Proteins in the selenium-tracked size-exclusion peak of Fructobacillus tropaeoli CRL 2034 cell extract (rows 1–383 of 767)

Fructobacillus tropaeoli is a fructophilic lactic acid bacterium. Here it was grown in fructose-based MRS medium with or without added selenium. Cell-free extracts were separated by size-exclusion chromatography coupled to ICP-MS, which traces selenium, and the most intense peak was collected and digested for protein identification. The aim was to find selenoproteins, which carry selenium mostly as the amino acid selenocysteine.

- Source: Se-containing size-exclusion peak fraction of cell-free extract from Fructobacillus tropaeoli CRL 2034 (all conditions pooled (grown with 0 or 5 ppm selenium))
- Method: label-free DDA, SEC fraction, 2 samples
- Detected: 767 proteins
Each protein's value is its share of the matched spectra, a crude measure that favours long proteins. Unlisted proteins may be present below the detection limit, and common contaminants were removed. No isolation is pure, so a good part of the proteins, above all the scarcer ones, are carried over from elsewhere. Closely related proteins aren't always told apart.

| gene | protein | abundance (%) |
| --- | --- | --- |
| tuf | Elongation factor Tu | 3.1 |
| R53137_KAKDMLNK_00104 | Exopolysaccharide export protein/domain GumC/Wzc1 (GumC) | 2.9 |
| dnaK | Chaperone protein DnaK | 1.9 |
| R53137_KAKDMLNK_00078 | Or a related oxidoreductase (FadH2) | 1.8 |
| pgk | Phosphoglycerate kinase | 1.6 |
| eno | Enolase | 1.6 |
| rpoC | DNA-directed RNA polymerase subunit beta' | 1.4 |
| rpsC | Small ribosomal subunit protein uS3 | 1.4 |
| fusA | Elongation factor G | 1.3 |
| FTRO_0080070 | ATP-binding subunit ClpA (ClpA) | 1.2 |
| rpoB | DNA-directed RNA polymerase subunit beta | 1.1 |
| FTRO_0020520 | Pyruvate kinase | 1.1 |
| FTRO_0080320 | Phosphoketolase | 0.96 |
| FTRO_0060350 | D-lactate dehydrogenase | 0.88 |
| FTRO_0013510 | Threonine dehydrogenase or Mannitol dehydrogenase (Mdh) | 0.83 |
| atpD | ATP synthase subunit beta | 0.77 |
| atpA | ATP synthase subunit alpha | 0.76 |
| rpsB | Small ribosomal subunit protein uS2 | 0.75 |
| rplA | Large ribosomal subunit protein uL1 | 0.71 |
| groEL | Chaperonin GroEL | 0.68 |
| tsf | Elongation factor Ts | 0.66 |
| FTRO_0080180 | Oligopeptide ABC transporter periplasmic protein | 0.61 |
| metG | Methionine--tRNA ligase | 0.59 |
| pepN | Aminopeptidase | 0.58 |
| rplE | Large ribosomal subunit protein uL5 | 0.54 |
| bipA | Large ribosomal subunit assembly factor BipA | 0.53 |
| valS | Valine--tRNA ligase | 0.51 |
| FTRO_0011020 | 30S ribosomal protein S1P | 0.5 |
| gltX | Glutamate--tRNA ligase | 0.49 |
| R53137_KAKDMLNK_01483 | Gram-positive cocci surface proteins LPxTG domain-containing protein | 0.48 |
| FTRO_0021440 | Glutamine synthetase | 0.48 |
| thrS | Threonine--tRNA ligase | 0.47 |
| FTRO_0070210 | ABC transporter ATP-binding protein | 0.47 |
| alaS | Alanine--tRNA ligase | 0.46 |
| prsA | Ribose-phosphate pyrophosphokinase | 0.45 |
| ileS | Isoleucine--tRNA ligase | 0.43 |
| tig | Trigger factor | 0.42 |
| rpsD | Small ribosomal subunit protein uS4 | 0.42 |
| zwf | Glucose-6-phosphate 1-dehydrogenase | 0.4 |
| leuS | Leucine--tRNA ligase | 0.39 |
| infB | Translation initiation factor IF-2 | 0.39 |
| FTRO_0013150 | Acetylornithine deacetylase/Succinyl-diaminopimelate desuccinylase or related deacylase (ArgE) | 0.36 |
| FTRO_0030260 | Glucokinase | 0.36 |
| R53137_KAKDMLNK_00838 | 3-oxoacyl-[acyl-carrier-protein] synthase 2 | 0.35 |
| guaA | GMP synthase [glutamine-hydrolyzing] | 0.35 |
| secA | Protein translocase subunit SecA | 0.35 |
| rplD | Large ribosomal subunit protein uL4 | 0.34 |
| ftsH | ATP-dependent zinc metalloprotease FtsH | 0.34 |
| proS | Proline--tRNA ligase | 0.34 |
| uvrA | UvrABC system protein A | 0.34 |
| FTRO_0050940 | ATP-binding subunit ClpA (ClpA) | 0.34 |
| FTRO_0060910 | Ribonucleoside-diphosphate reductase | 0.33 |
| sigA | RNA polymerase sigma factor SigA | 0.32 |
| pheT | Phenylalanine--tRNA ligase beta subunit | 0.32 |
| R53137_KAKDMLNK_00773 | Protein DltD | 0.32 |
| rplB | Large ribosomal subunit protein uL2 | 0.31 |
| R53137_KAKDMLNK_00975 | DNA helicase IV (HelD) | 0.31 |
| dltA | D-alanine--D-alanyl carrier protein ligase | 0.31 |
| ackA | Acetate kinase | 0.3 |
| FTRO_0041500 | LytR-Cps2A-Psr (LCP) family (Peptidoglyca n teichoic acid transferase) (Cps2a) | 0.3 |
| rplC | Large ribosomal subunit protein uL3 | 0.3 |
| FTRO_0021870 | Inosine 5'-monophosphate dehydrogenase | 0.29 |
| R53137_KAKDMLNK_01056 | Superfamily II DNA and RNA helicase (SrmB) | 0.29 |
| FTRO_0040140 | Universal stress protein UspA | 0.28 |
| R53137_KAKDMLNK_00475 | UDP-galactopyranose mutase (Glf) | 0.28 |
| pgi | Glucose-6-phosphate isomerase | 0.27 |
| rplV | Large ribosomal subunit protein uL22 | 0.27 |
| R53137_KAKDMLNK_00125 | DnaJ-class molecular chaperone with C-terminal Zn finger domain (DnaJ) | 0.27 |
| FTRO_0011000 | DNA-binding protein HU | 0.26 |
| rpmE2 | Large ribosomal subunit protein bL31B | 0.26 |
| FTRO_0060500 | S-adenosyl-L-homocysteine hydrolase NAD binding domain-containing protein | 0.26 |
| asd | Aspartate-semialdehyde dehydrogenase | 0.26 |
| FTRO_0030920 | 6-phosphogluconate dehydrogenase | 0.26 |
| hprK | HPr kinase/phosphorylase | 0.26 |
| R53137_KAKDMLNK_00049 | Acetolactate synthase large subunit or other thiamine pyrophosphate-requiring enzyme (IlvB) | 0.26 |
| gatB | Aspartyl/glutamyl-tRNA(Asn/Gln) amidotransferase subunit B | 0.26 |
| aspS | Aspartate--tRNA(Asp/Asn) ligase | 0.25 |
| pheS | Phenylalanine--tRNA ligase alpha subunit | 0.25 |
| rpoA | DNA-directed RNA polymerase subunit alpha | 0.25 |
| yajC | Preprotein translocase, YajC subunit | 0.25 |
| rpsK | Small ribosomal subunit protein uS11 | 0.25 |
| R53137_KAKDMLNK_00141 | inorganic diphosphatase | 0.24 |
| galU | UTP--glucose-1-phosphate uridylyltransferase | 0.24 |
| rplL | Large ribosomal subunit protein bL12 | 0.24 |
| glmM | Phosphoglucosamine mutase | 0.24 |
| gyrA | DNA gyrase subunit A | 0.24 |
| polA | DNA polymerase I | 0.24 |
| FTRO_0021370 | HD-superfamily hydrolase | 0.24 |
| R53137_KAKDMLNK_01120 | MMPL/SSD domain | 0.24 |
| rpsH | Small ribosomal subunit protein uS8 | 0.23 |
| pacL | P-type Ca(2+) transporter | 0.23 |
| FTRO_0070890 | UDP-glucose 4-epimerase | 0.23 |
| R53137_KAKDMLNK_01014 | Periplasmic component/domain (HisJ) | 0.23 |
| R53137_KAKDMLNK_00482 | Arabinogalactan endo-beta-1,4-galactanase | 0.23 |
| hisS | Histidine--tRNA ligase | 0.23 |
| R53137_KAKDMLNK_00058 | Adenylosuccinate lyase | 0.23 |
| carB | Carbamoyl phosphate synthase large chain | 0.22 |
| FTRO_0013590 | Phosphate-specific transport system accessory protein PhoU | 0.22 |
| ligA | DNA ligase | 0.22 |
| tyrS | Tyrosine--tRNA ligase | 0.22 |
| parC | DNA topoisomerase 4 subunit A | 0.22 |
| atpG | ATP synthase gamma chain | 0.22 |
| ffh | Signal recognition particle protein | 0.22 |
| clpX | ATP-dependent Clp protease ATP-binding subunit ClpX | 0.22 |
| atpF | ATP synthase subunit b | 0.22 |
| R53137_KAKDMLNK_01047 | PTS_EIIC_2 domain (Does not regulate perfringolysin expression) (PfoR) | 0.22 |
| FTRO_0041350 | Amino acid ABC transporter substrate-binding protein | 0.22 |
| rpsE | Small ribosomal subunit protein uS5 | 0.21 |
| R53137_KAKDMLNK_01326 | Or a related oxidoreductase (FadH2) | 0.21 |
| argS | Arginine--tRNA ligase | 0.21 |
| glyS | Glycine--tRNA ligase beta subunit | 0.21 |
| FTRO_0060550 | Glutamine-binding protein/glutamine transport system permease | 0.21 |
| serS | Serine--tRNA ligase | 0.21 |
| rplS | Large ribosomal subunit protein bL19 | 0.21 |
| R53137_KAKDMLNK_00391 | phosphoglucomutase (alpha-D-glucose-1,6-bisphosphate-dependent) | 0.21 |
| gapA1 | Glyceraldehyde-3-phosphate dehydrogenase | 0.2 |
| FTRO_0010680 | DUF1542 domain-containing protein | 0.2 |
| rpsG | Small ribosomal subunit protein uS7 | 0.2 |
| FTRO_0041150 | biotin carboxylase | 0.2 |
| prfC | Peptide chain release factor 3 | 0.2 |
| rplT | Large ribosomal subunit protein bL20 | 0.2 |
| R53137_KAKDMLNK_01138 | Type I restriction enzyme endonuclease subunit | 0.2 |
| R53137_KAKDMLNK_01254 | Uncharacterized conserved protein involved in sex pheromone biosynthesis (CamS) | 0.2 |
| A0A3F3HBZ6 | Methionine import ATP-binding protein MetN | 0.2 |
| R53137_KAKDMLNK_00131 | Aminotransferase | 0.2 |
| FTRO_0013610 | ATPase component (PstB) | 0.2 |
| R53137_KAKDMLNK_00957 | Tryptophan--tRNA ligase | 0.2 |
| lysS | Lysine--tRNA ligase | 0.19 |
| rplN | Large ribosomal subunit protein uL14 | 0.19 |
| asnS | Asparagine--tRNA ligase | 0.19 |
| FTRO_0060640 | Lipoprotein | 0.19 |
| glnPH2 | Glutamine-binding protein/glutamine transport system permease | 0.19 |
| gyrB | DNA gyrase subunit B | 0.19 |
| dnaN | Beta sliding clamp | 0.19 |
| FTRO_0041190 | 3-oxoacyl-ACP reductase | 0.19 |
| FTRO_0060680 | GntR family (MngR) | 0.18 |
| FTRO_0070900 | Fructokinase | 0.18 |
| FTRO_0070590 | 2-dehydropantoate 2-reductase | 0.18 |
| purA | Adenylosuccinate synthetase | 0.18 |
| purH | Bifunctional purine biosynthesis protein PurH | 0.18 |
| R53137_KAKDMLNK_00532 | IMP dehydrogenase/GMP reductase (GuaB) | 0.18 |
| recA | Protein RecA | 0.17 |
| pcrA | ATP-dependent DNA helicase | 0.17 |
| glnQ | ATPase component (GlnQ) | 0.17 |
| kup | Probable potassium transport system protein Kup | 0.17 |
| R53137_KAKDMLNK_00317 | Predicted kinase related to dihydroxyacetone kinase (YloV) | 0.17 |
| R53137_KAKDMLNK_00595 | Xaa-Pro aminopeptidase (PepP) | 0.17 |
| FTRO_0012200 | Late embryogenesis abundant protein | 0.17 |
| R53137_KAKDMLNK_01330 | Peptidoglycan transpeptidase (Penicillin-binding protein 2) (FtsI) | 0.17 |
| rex | Redox-sensing transcriptional repressor Rex | 0.16 |
| R53137_KAKDMLNK_00381 | Alpha-acetolactate decarboxylase | 0.16 |
| gntP1 | H+:gluconate symporter | 0.16 |
| FTRO_0010670 | Cell surface protein | 0.16 |
| R53137_KAKDMLNK_00803 | Periplasmic component (PhnD) | 0.16 |
| R53137_KAKDMLNK_00751 | Lipid II:glycine glycyltransferase (Peptidoglycan interpeptide bridge formation enzyme) (FmhB) | 0.16 |
| nrdF | ribonucleoside-diphosphate reductase | 0.16 |
| FTRO_0021730 | Amino acid ABC transporter periplasmic protein | 0.16 |
| rplW | Large ribosomal subunit protein uL23 | 0.16 |
| FTRO_0021960 | Metallo-beta-lactamase superfamily hydrolase | 0.16 |
| rplM | Large ribosomal subunit protein uL13 | 0.16 |
| FTRO_0060930 | Transporter | 0.16 |
| mreC | Cell shape-determining protein MreC | 0.16 |
| gatA | Glutamyl-tRNA(Gln) amidotransferase subunit A | 0.16 |
| R53137_KAKDMLNK_00412 | Periplasmic component/domain (HisJ) | 0.16 |
| R53137_KAKDMLNK_00832 | Contains 28 RHS repeats (RhsA) | 0.15 |
| nusA | Transcription termination/antitermination protein NusA | 0.15 |
| R53137_KAKDMLNK_00612 | Threonine synthase | 0.15 |
| rplK | Large ribosomal subunit protein uL11 | 0.15 |
| R53137_KAKDMLNK_01349 | AlkP superfamily (MdoB) | 0.15 |
| FTRO_0030910 | Gluconate kinase | 0.15 |
| FTRO_0070370 | Neutral endopeptidase O | 0.15 |
| R53137_KAKDMLNK_01334 | Flagellum-specific peptidoglycan hydrolase FlgJ (FlgJ) | 0.15 |
| efp | Elongation factor P | 0.15 |
| uvrB | UvrABC system protein B | 0.15 |
| FTRO_0041770 | ATPase component (GlnQ) | 0.15 |
| FTRO_0012270 | Nicotinamide phosphoribosyltransferase | 0.15 |
| mreB | Cell shape-determining protein MreB | 0.15 |
| R53137_KAKDMLNK_00607 | Peptidoglycan transglycosylase/transpeptidas e (MrcB) | 0.15 |
| FTRO_0070450 | Cold shock protein CspA | 0.15 |
| rpmA | Large ribosomal subunit protein bL27 | 0.15 |
| ftsZ | Cell division protein FtsZ | 0.14 |
| FTRO_0020900 | DUF2130 domain-containing protein | 0.14 |
| FTRO_0080690 | Periplasmic component/domain (HisJ) | 0.14 |
| FTRO_0010710 | Extracellular matrix binding protein | 0.14 |
| hflX | GTPase HflX | 0.14 |
| rnr | Ribonuclease R | 0.14 |
| R53137_KAKDMLNK_00132 | Aminotransferase | 0.14 |
| FTRO_0012470 | Phosphate acetyltransferase | 0.14 |
| rplF | Large ribosomal subunit protein uL6 | 0.14 |
| rplP | Large ribosomal subunit protein uL16 | 0.13 |
| pepT | Peptidase T | 0.13 |
| rplQ | Large ribosomal subunit protein bL17 | 0.13 |
| R53137_KAKDMLNK_00699 | Septation ring formation regulator EzrA (EzrA) | 0.13 |
| FTRO_0050900 | ABC-type quaternary amine transporter | 0.13 |
| pyrH | Uridylate kinase | 0.13 |
| der | GTPase Der | 0.13 |
| R53137_KAKDMLNK_00177 | Related to diketogulonate reductase (ARA1) | 0.13 |
| R53137_KAKDMLNK_00279 | Phosphoglycerate dehydrogenase or related dehydrogenase (SerA) | 0.13 |
| topA | DNA topoisomerase 1 | 0.13 |
| mutS2 | Endonuclease MutS2 | 0.13 |
| FTRO_0020950 | Membrane protease family stomatin/prohibitin-like protein | 0.13 |
| thyA | Thymidylate synthase | 0.13 |
| rpmD | Large ribosomal subunit protein uL30 | 0.13 |
| R53137_KAKDMLNK_00647 | Short-chain alcohol dehydrogenase family (FabG) | 0.13 |
| rny | Ribonuclease Y | 0.13 |
| obgE | GTPase Obg | 0.13 |
| queA | S-adenosylmethionine:tRNA ribosyltransferase-isomerase | 0.13 |
| pyrG | CTP synthase | 0.12 |
| murA | UDP-N-acetylglucosamine 1-carboxyvinyltransferase | 0.12 |
| R53137_KAKDMLNK_00406 | Phosphate-binding protein | 0.12 |
| ychF | Ribosome-binding ATPase YchF | 0.12 |
| rplJ | Large ribosomal subunit protein uL10 | 0.12 |
| ppcA | Phosphoenolpyruvate carboxylase | 0.12 |
| FTRO_0012140 | ribose-phosphate diphosphokinase | 0.12 |
| FTRO_0060270 | bis(5'-nucleosyl)-tetraphosphatase (symmetrical) | 0.12 |
| FTRO_0080290 | Transcriptional regulatory protein WalR | 0.12 |
| FTRO_0021720 | 3-carboxymuconate cyclase | 0.12 |
| FTRO_0012040 | Citrate lyase alpha chain | 0.12 |
| pyrC | Dihydroorotase | 0.12 |
| upp | Uracil phosphoribosyltransferase | 0.12 |
| R53137_KAKDMLNK_00044 | Threonine dehydrogenase or Mannitol dehydrogenase (Mdh) | 0.12 |
| murT | Lipid II isoglutaminyl synthase (glutamine-hydrolyzing) subunit MurT | 0.12 |
| ddl | D-alanine--D-alanine ligase | 0.12 |
| FTRO_0021060 | Aspartokinase | 0.12 |
| FTRO_0013440 | Contains 4VR domain | 0.12 |
| FTRO_0041760 | Amino acid ABC transporter periplasmic protein | 0.12 |
| FTRO_0020810 | ABC transporter ATP-binding protein | 0.12 |
| FTRO_0041200 | Malonyl CoA-acyl carrier protein transacylase | 0.12 |
| ftsY | Signal recognition particle receptor FtsY | 0.11 |
| serC | Phosphoserine aminotransferase | 0.11 |
| R53137_KAKDMLNK_00674 | Pyruvate oxidase | 0.11 |
| FTRO_0030550 | Pur operon repressor | 0.11 |
| R53137_KAKDMLNK_00997 | Uncharacterized NAD(P)/FAD-binding protein YdhS (YdhS) | 0.11 |
| rpsL | Small ribosomal subunit protein uS12 | 0.11 |
| clpP | ATP-dependent Clp protease proteolytic subunit | 0.11 |
| FTRO_0050440 | Peptide ABC transporter ATPase | 0.11 |
| glmS | Glutamine--fructose-6-phosphate aminotransferase [isomerizing] | 0.11 |
| R53137_KAKDMLNK_00402 | ATPase component (PstB) | 0.11 |
| R53137_KAKDMLNK_00481 | Glucan-binding domain (YG repeat) | 0.11 |
| R53137_KAKDMLNK_01215 | Spermidine/putrescine-binding periplasmic protein (PotD) | 0.11 |
| FTRO_0060630 | Lipoprotein | 0.11 |
| R53137_KAKDMLNK_00541 | Branched-chain-amino-acid aminotransferase | 0.11 |
| rpsR | Small ribosomal subunit protein bS18 | 0.11 |
| R53137_KAKDMLNK_00062 | Glycosidase/amylase (Phosphorylase) (AmyA) | 0.11 |
| glyA | Serine hydroxymethyltransferase | 0.11 |
| rpsJ | Small ribosomal subunit protein uS10 | 0.11 |
| rplO | Large ribosomal subunit protein uL15 | 0.11 |
| FTRO_0012580 | Interacts with FtsZ and MinD (DivIVA) | 0.11 |
| FTRO_0020620 | DegV family protein | 0.11 |
| R53137_KAKDMLNK_00193 | Malic enzyme (SfcA) | 0.11 |
| mtsA2 | ABC transporter substrate-binding protein | 0.1 |
| map | Methionine aminopeptidase | 0.1 |
| R53137_KAKDMLNK_00194 | DeoR family (DeoR) | 0.1 |
| rpsS | Small ribosomal subunit protein uS19 | 0.1 |
| adk | Adenylate kinase | 0.1 |
| udk | Uridine kinase | 0.1 |
| FTRO_0020770 | UPF0210 protein FTRO_0020770 | 0.1 |
| parE | DNA topoisomerase 4 subunit B | 0.1 |
| R53137_KAKDMLNK_00841 | Probable nitronate monooxygenase | 0.1 |
| rpsP | Small ribosomal subunit protein bS16 | 0.099 |
| apt | Adenine phosphoribosyltransferase | 0.099 |
| FTRO_0070430 | MFS family (AraJ) | 0.099 |
| murG | UDP-N-acetylglucosamine--N-acetylmuramyl-(pentapeptide) pyrophosphoryl-undecaprenol N-acetylglucosamine transferase | 0.099 |
| mfd | Transcription-repair-coupling factor | 0.097 |
| R53137_KAKDMLNK_00156 | 23S rRNA G2445 N2-methylase RlmL (RlmL) | 0.097 |
| R53137_KAKDMLNK_00148 | carbamoyl-phosphate synthase (ammonia) | 0.097 |
| R53137_KAKDMLNK_00054 | Outer membrane porin OmpC/OmpF/PhoE (OmpC) | 0.096 |
| rbsK | Ribokinase | 0.096 |
| gmk | Guanylate kinase | 0.096 |
| FTRO_0030320 | Iron dependent peroxidase | 0.095 |
| R53137_KAKDMLNK_01355 | ATPase and permease component (MdlB) | 0.093 |
| R53137_KAKDMLNK_01080 | Acetylornithine deacetylase/Succinyl-diaminopimelate desuccinylase or related deacylase (ArgE) | 0.093 |
| FTRO_0060290 | GTP-binding protein YqeH | 0.093 |
| murF | UDP-N-acetylmuramoyl-tripeptide--D-alanyl-D-alanine ligase | 0.091 |
| FTRO_0080370 | Cyclic-di-AMP phosphodiesterase | 0.091 |
| metK | S-adenosylmethionine synthase | 0.091 |
| FTRO_0011120 | GatB/Yqey domain-containing protein | 0.091 |
| FTRO_0061000 | MMPL family protein | 0.091 |
| secY | Protein translocase subunit SecY | 0.09 |
| FTRO_0012050 | Citrate lyase subunit beta | 0.09 |
| FTRO_0031460 | Integral membrane protein | 0.09 |
| FTRO_0021570 | Zinc metalloprotease | 0.09 |
| FTRO_0060940 | Broad specificity phosphatase PhoE (PhoE) | 0.09 |
| FTRO_0013530 | Lactoylglutathione lyase-like protein | 0.09 |
| murD | UDP-N-acetylmuramoylalanine--D-glutamate ligase | 0.088 |
| FTRO_0060080 | Metaphase chromosome protein 1 | 0.088 |
| R53137_KAKDMLNK_01354 | ATPase and permease component (MdlB) | 0.088 |
| FTRO_0041370 | ATPase component (GlnQ) | 0.088 |
| R53137_KAKDMLNK_00775 | Teichoic acid D-alanyltransferase | 0.088 |
| greA | Transcription elongation factor GreA | 0.087 |
| nadE | NH(3)-dependent NAD(+) synthetase | 0.087 |
| accD | Acetyl-coenzyme A carboxylase carboxyl transferase subunit beta | 0.087 |
| FTRO_0080260 | Deoxyadenosine/deoxycytidine kinase (Dck) | 0.087 |
| glmU | Bifunctional protein GlmU | 0.087 |
| ftsA | Cell division protein FtsA | 0.087 |
| R53137_KAKDMLNK_01137 | site-specific DNA-methyltransferase (adenine-specific) | 0.087 |
| FTRO_0060570 | Methyl-accepting chemotaxis protein | 0.087 |
| R53137_KAKDMLNK_01403 | Uncharacterized membrane-anchored protein | 0.087 |
| rpsI | Small ribosomal subunit protein uS9 | 0.087 |
| R53137_KAKDMLNK_00779 | Uncharacterized conserved protein with an alpha/beta hydrolase fold | 0.087 |
| R53137_KAKDMLNK_00324 | non-specific serine/threonine protein kinase | 0.087 |
| R53137_KAKDMLNK_00616 | 1-acyl-sn-glycerol-3-phosphate acyltransferase (PlsC) | 0.087 |
| rlmH | Ribosomal RNA large subunit methyltransferase H | 0.086 |
| cshB | DEAD-box ATP-dependent RNA helicase CshB | 0.086 |
| FTRO_0021910 | SAM-dependent methyltransferase | 0.085 |
| FTRO_0021040 | Homoserine dehydrogenase | 0.085 |
| R53137_KAKDMLNK_01396 | Permease component (ProW) | 0.084 |
| rsfS | Ribosomal silencing factor RsfS | 0.084 |
| FTRO_0100060 | P-type Cu(+) transporter | 0.084 |
| gidB | Ribosomal RNA small subunit methyltransferase G | 0.084 |
| R53137_KAKDMLNK_01269 | Amino acid:H+ symporter family (PotE) | 0.084 |
| FTRO_0120090 | Chromosome segregation DNA-binding protein | 0.084 |
| R53137_KAKDMLNK_00869 | Hydroxymethylglutaryl-CoA reductase (HMG1) | 0.084 |
| R53137_KAKDMLNK_00159 | Aminotransferase | 0.084 |
| R53137_KAKDMLNK_00008 | Periplasmic component/surface antigen (NlpA) | 0.083 |
| dacA | Diadenylate cyclase | 0.082 |
| FTRO_0012340 | Probable transcriptional regulatory protein FTRO_0012340 | 0.082 |
| FTRO_0080150 | ATPase component (DppD) | 0.082 |
| R53137_KAKDMLNK_00851 | Dihydrolipoamide dehydrogenase (E3) component of pyruvate/2-oxoglutarate dehydrogenase complex or glutathione oxidoreductase (Lpd) | 0.082 |
| argG | Argininosuccinate synthase | 0.081 |
| murC | UDP-N-acetylmuramate--L-alanine ligase | 0.081 |
| R53137_KAKDMLNK_00748 | Nitroreductase (NfnB) | 0.081 |
| FTRO_0021740 | Methylase | 0.081 |
| rnj | Ribonuclease J | 0.08 |
| FTRO_0310020 | Uncharacterized protein | 0.08 |
| FTRO_0013170 | Exodeoxyribonuclease III | 0.08 |
| FTRO_0080310 | Hydrolase, HAD superfamily, Cof subfamily | 0.079 |
| FTRO_0022220 | tRNA (Uracil-5-)-methyltransferase related enzyme | 0.079 |
| R53137_KAKDMLNK_00663 | PhoH-like protein | 0.079 |
| R53137_KAKDMLNK_00483 | Glycosyltransferase involved in cell wall bisynthesis (WcaA) | 0.079 |
| FTRO_0080270 | Trypsin-like serine protease | 0.079 |
| R53137_KAKDMLNK_00474 | LPS:glycosyltransferase (RfaJ) | 0.078 |
| FTRO_0013710 | ATPase component (GlnQ) | 0.078 |
| coaBC | Coenzyme A biosynthesis bifunctional protein CoaBC | 0.076 |
| R53137_KAKDMLNK_00169 | Alpha subunit (Gram-positive type) (PolC) | 0.076 |
| smc | Chromosome partition protein Smc | 0.076 |
| FTRO_0070440 | DUF4811 domain-containing protein | 0.075 |
| FTRO_0041550 | CNT family concentrative nucleoside transporter | 0.075 |
| rpsT | Small ribosomal subunit protein bS20 | 0.074 |
| FTRO_0010610 | Cell surface protein | 0.074 |
| FTRO_0041420 | UspA family (UspA) | 0.074 |
| FTRO_0031340 | Nicotinate phosphoribosyltransferase | 0.072 |
| FTRO_0012760 | Thioredoxin | 0.072 |
| era | GTPase Era | 0.072 |
| FTRO_0013720 | Glutamine ABC transporter permease | 0.072 |
| rpsM | Small ribosomal subunit protein uS13 | 0.072 |
| R53137_KAKDMLNK_01395 | Permease component NatB (NatB) | 0.072 |
| rnz | Ribonuclease Z | 0.072 |
| R53137_KAKDMLNK_00460 | ATP-dependent helicase/DNAse subunit B (AddB) | 0.072 |
| R53137_KAKDMLNK_00795 | Glycosyltransferase involved in cell wall bisynthesis (WcaA) | 0.072 |
| cysS | Cysteine--tRNA ligase | 0.072 |
| FTRO_0080480 | Phosphatidylethanolamine-binding protein (PEBP) family (PEBP) | 0.072 |
| dnaE | DNA polymerase III subunit alpha | 0.071 |
| prfA | Peptide chain release factor 1 | 0.071 |
| plsX | Phosphate acyltransferase | 0.071 |
| FTRO_0060130 | YtxH domain-containing protein | 0.071 |
| R53137_KAKDMLNK_00833 | acetyl-CoA carboxytransferase | 0.07 |
| FTRO_0060510 | Oligopeptidase F | 0.07 |
| FTRO_0012160 | Broad specificity phosphatase PhoE (PhoE) | 0.07 |
| R53137_KAKDMLNK_01400 | D-alanyl-D-alanine carboxypeptidase (DacC) | 0.07 |
| fabH1 | Beta-ketoacyl-[acyl-carrier-protein] synthase III | 0.07 |
| FTRO_0012120 | L-glyceraldehyde 3-phosphate reductase | 0.07 |
| rpsF | Small ribosomal subunit protein bS6 | 0.069 |
| FTRO_0020590 | Ribosome biogenesis GTPase A | 0.069 |
| FTRO_0120210 | ABC transporter ATP binding protein | 0.069 |
| R53137_KAKDMLNK_00289 | Glycosyltransferase involved in cell wall bisynthesis (RfaB) | 0.069 |
| sip3 | Signal peptidase I | 0.067 |
| groES | Co-chaperonin GroES | 0.067 |
| pyrF | Orotidine 5'-phosphate decarboxylase | 0.066 |
| FTRO_0010800 | NADH-dependent butanol dehydrogenase | 0.066 |
| R53137_KAKDMLNK_00488 | Aldo/keto reductase family (PdxI) | 0.066 |
| R53137_KAKDMLNK_01508 | AlkP superfamily (MdoB) | 0.066 |
| R53137_KAKDMLNK_00668 | asparaginase | 0.066 |
| fhs | Formate--tetrahydrofolate ligase | 0.066 |
| R53137_KAKDMLNK_01159 | Dihydropteroate synthase | 0.066 |
| FTRO_0012260 | Fructosamine-3-kinase | 0.066 |
| fur | Fe2+ or Zn2+ uptake regulation protein Fur/Zur (Fur) | 0.066 |
| R53137_KAKDMLNK_00766 | Thiol-disulfide isomerase or thioredoxin (TrxA) | 0.065 |
| FTRO_0021120 | UDP-N-acetylmuramyl tripeptide synthase | 0.065 |
| FTRO_0041750 | ABC-type amino acid transport system, permease component | 0.065 |
| R53137_KAKDMLNK_00171 | diphosphomevalonate decarboxylase | 0.064 |
| FTRO_0060220 | OmpR family | 0.064 |
| rqcH | Rqc2 homolog RqcH | 0.064 |

The fraction is rich in large proteins and complexes: RNA polymerase subunits, elongation factors, DnaK and GroEL chaperones, ClpA, and many aminoacyl-tRNA ligases. Glycolytic enzymes are also prominent, as is phosphoketolase, the key enzyme of heterolactic fermentation. Values are each protein's share of the spectra in the fraction, not absolute amounts. This is one chromatographic fraction, so its make-up reflects molecular size as well as cellular abundance, and being found in the selenium peak does not show that a given protein carries selenium.